LPC 0:0_22:5

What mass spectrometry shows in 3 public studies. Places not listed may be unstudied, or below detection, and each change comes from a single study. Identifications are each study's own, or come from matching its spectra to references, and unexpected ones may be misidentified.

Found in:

blood plasma (Homo sapiens)  2 studies
blood serum (Homo sapiens)  1 study
blood plasma (Mus musculus)  1 study